## Proteome of a whole skin biopsy from the ankle of a person with hereditary transthyretin amyloidosis (rows 1–195 of 3723)

Hereditary transthyretin amyloidosis is caused by mutations in the TTR gene that destabilise the transthyretin tetramer, a liver-made plasma carrier of thyroxine and retinol. The monomers misfold into amyloid fibrils that deposit in nerves, heart and skin. A small ankle skin punch biopsy was washed, lysed whole in detergent and digested for label-free proteomics, without any fibril enrichment.

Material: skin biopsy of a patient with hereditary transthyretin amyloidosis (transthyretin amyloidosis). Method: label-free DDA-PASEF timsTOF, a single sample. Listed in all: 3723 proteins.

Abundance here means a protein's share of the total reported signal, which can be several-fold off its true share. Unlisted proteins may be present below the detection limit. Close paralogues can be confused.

1. KRT10 [P13645]	6.6%
2. ALB [P02768]	5.7%
3. KRT2 [P35908]	4.2%
4. KRT1 [P04264]	3.4%
5. COL6A3 [P12111]	2.4%
6. TTR [P02766]	2.3%
7. KRT14 [P02533]	2.2%
8. KRT5 [P13647]	1.9%
9. DSP [P15924]	1.5%
10. HBB [P68871]	1.4%
11. COL1A1 [P02452]	1.3%
12. VIM [P08670]	1.3%
13. AHNAK [Q09666]	1.2%
14. HBA2 [G3V1N2]	1.1%
15. IGHG1 [P01857]	1.1%
16. COL1A2 [P08123]	1.1%
17. COL6A1 [P12109]	0.95%
18. ACTB [P60709]	0.91%
19. ACTA2 [P62736]	0.91%
20. LUM [P51884]	0.91%
21. DCN [P07585]	0.78%
22. FLG [P20930]	0.71%
23. POSTN [Q15063]	0.71%
24. TF [P02787]	0.7%
25. ANXA2 [P07355]	0.66%
26. IGKC [P01834]	0.61%
27. FLNA [P21333]	0.56%
28. SERPINA1 [P01009]	0.48%
29. PRELP [P51888]	0.48%
30. MYH9 [P35579]	0.47%
31. H2AC6 [Q93077]	0.47%
32. COL6A2 [P12110]	0.47%
33. TUBB [P07437]	0.45%
34. LGALS7 [P47929]	0.43%
35. TNXB [A0A3B3ISX9]	0.4%
36. LMNA [P02545]	0.4%
37. JUP [P14923]	0.4%
38. GAPDH [P04406]	0.39%
39. C3 [P01024]	0.38%
40. H4C1 [P62805]	0.38%
41. HSPA1A [P0DMV8]	0.37%
42. HSPG2 [P98160]	0.36%
43. APCS [P02743]	0.36%
44. APOA1 [P02647]	0.35%
45. EPPK1 [P58107]	0.35%
46. DSG1 [Q02413]	0.34%
47. HSPB1 [P04792]	0.33%
48. PKP1 [Q13835]	0.33%
49. PKM [P14618]	0.32%
50. FBN1 [P35555]	0.32%
51. SPTAN1 [Q13813]	0.32%
52. TUBA4A [P68366]	0.31%
53. ENO1 [P06733]	0.3%
54. EEF1A1 [P68104]	0.29%
55. IGHG2 [P01859]	0.29%
56. SBSN [Q6UWP8]	0.28%
57. COL3A1 [P02461]	0.28%
58. H2BC12 [O60814]	0.26%
59. PPIA [P62937]	0.26%
60. HBA1 [P69905]	0.25%
61. ACTN4 [O43707]	0.24%
62. GSN [P06396]	0.23%
63. FLNB [O75369]	0.22%
64. TLN1 [Q9Y490]	0.22%
65. A2M [P01023]	0.22%
66. YWHAZ [P63104]	0.22%
67. HBD [P02042]	0.22%
68. DSC1 [Q08554]	0.21%
69. ANXA1 [P04083]	0.21%
70. SFN [P31947]	0.21%
71. FLG2 [Q5D862]	0.21%
72. TPI1 [P60174]	0.21%
73. LGALS1 [P09382]	0.2%
74. LDHA [P00338]	0.2%
75. OGN [P20774]	0.2%
76. RPS27A [P62979]	0.2%
77. TGFBI [Q15582]	0.2%
78. PGK1 [P00558]	0.2%
79. BGN [P21810]	0.2%
80. APOB [P04114]	0.19%
81. MYH11 [P35749]	0.19%
82. KRT15 [P19012]	0.18%
83. SERPINB5 [P36952]	0.18%
84. HPX [P02790]	0.18%
85. AHNAK2 [Q8IVF2]	0.18%
86. HP [P00738]	0.18%
87. IGLC3 [P0DOY3]	0.18%
88. H3C1 [P68431]	0.18%
89. IGHA1 [P01876]	0.18%
90. IQGAP1 [P46940]	0.18%
91. ATP5F1B [P06576]	0.17%
92. CALML5 [Q9NZT1]	0.17%
93. FGG [P02679]	0.17%
94. GSTP1 [P09211]	0.17%
95. IGHG4 [P01861]	0.17%
96. COL12A1 [Q99715]	0.16%
97. YWHAB [P31946]	0.16%
98. CLTC [Q00610]	0.16%
99. DYNC1H1 [Q14204]	0.16%
100. ALDOA [P04075]	0.16%
101. EEF2 [P13639]	0.16%
102. HSPA8 [P11142]	0.15%
103. SPTBN1 [Q01082]	0.15%
104. ANXA5 [P08758]	0.15%
105. RNH1 [P13489]	0.15%
106. FN1 [P02751]	0.14%
107. COL14A1 [Q05707]	0.14%
108. ATP5F1A [P25705]	0.13%
109. C4A [P0C0L4]	0.13%
110. ALDH2 [P05091]	0.13%
111. ANXA6 [P08133]	0.13%
112. CFL1 [P23528]	0.13%
113. FGB [P02675]	0.13%
114. VCL [P18206]	0.13%
115. PPL [O60437]	0.13%
116. TAGLN2 [P37802]	0.12%
117. CKB [P12277]	0.12%
118. VCP [P55072]	0.12%
119. APOE [P02649]	0.12%
120. EHD2 [Q9NZN4]	0.12%
121. PLIN1 [O60240]	0.11%
122. CASP14 [P31944]	0.11%
123. DES [P17661]	0.11%
124. TUBA1C [Q9BQE3]	0.11%
125. SPTBN2 [O15020]	0.11%
126. DPT [Q07507]	0.11%
127. MDH2 [P40926]	0.11%
128. DPYSL2 [Q16555]	0.11%
129. APOH [P02749]	0.11%
130. ADH1B [P00325]	0.11%
131. MFAP4 [P55083]	0.11%
132. PRDX6 [P30041]	0.1%
133. UBA1 [P22314]	0.1%
134. PLS3 [P13797]	0.1%
135. CFH [P08603]	0.1%
136. YWHAE [P62258]	0.1%
137. PFN1 [P07737]	0.099%
138. HSP90AA1 [P07900]	0.099%
139. FABP4 [P15090]	0.098%
140. DSC3 [Q14574]	0.096%
141. FGA [P02671]	0.095%
142. ORM1 [P02763]	0.095%
143. ASPN [Q9BXN1]	0.094%
144. FASN [P49327]	0.093%
145. TPSB2 [P20231]	0.093%
146. PGAM1 [P18669]	0.091%
147. P4HB [P07237]	0.09%
148. VTN [P04004]	0.088%
149. TPM2 [P07951]	0.088%
150. HNRNPK [P61978]	0.087%
151. EVPL [Q92817]	0.087%
152. AOC3 [Q16853]	0.087%
153. TUBB3 [Q13509]	0.087%
154. PRDX1 [Q06830]	0.087%
155. CYB5R3 [P00387]	0.086%
156. PEBP1 [P30086]	0.086%
157. TAGLN [Q01995]	0.084%
158. CLIC1 [O00299]	0.083%
159. CP [P00450]	0.082%
160. CMA1 [P23946]	0.082%
161. HNRNPA2B1 [P22626]	0.082%
162. GDI2 [P50395]	0.082%
163. MYO1C [O00159]	0.081%
164. KRT19 [P08727]	0.08%
165. PRDX2 [P32119]	0.08%
166. GC [P02774]	0.077%
167. TKT [P29401]	0.077%
168. CAVIN1 [Q6NZI2]	0.077%
169. F13A1 [P00488]	0.077%
170. AHSG [P02765]	0.074%
171. NPM1 [P06748]	0.074%
172. GPD1 [P21695]	0.074%
173. RPLP2 [P05387]	0.074%
174. CBR1 [P16152]	0.073%
175. PRDX5 [P30044]	0.072%
176. FBLN2 [P98095]	0.071%
177. LAMB2 [P55268]	0.07%
178. CALM1 [P0DP23]	0.07%
179. VAT1 [Q99536]	0.07%
180. H2AC21 [Q8IUE6]	0.07%
181. APOA4 [P06727]	0.07%
182. TRIM29 [Q14134]	0.069%
183. COL2A1 [P02458]	0.068%
184. CSTA [P01040]	0.068%
185. PDIA3 [P30101]	0.067%
186. ALDH1A1 [P00352]	0.067%
187. CALR [P27797]	0.067%
188. RPL23A [P62750]	0.066%
189. COL7A1 [Q02388]	0.066%
190. CRYAB [P02511]	0.066%
191. SOD3 [P08294]	0.065%
192. HADHA [P40939]	0.064%
193. TGM3 [Q08188]	0.064%
194. APOA2 [P02652]	0.064%
195. AZGP1 [P25311]	0.064%

Epidermal keratins (KRT10, KRT1, KRT2, KRT14, KRT5), desmosomal proteins and dermal collagens, lumican and decorin reflect the layered structure of skin. Transthyretin ranks unusually high for skin, and serum amyloid P component, which binds amyloid deposits, is also detected. Albumin, haemoglobins and immunoglobulins show that blood is still present in the tissue despite washing.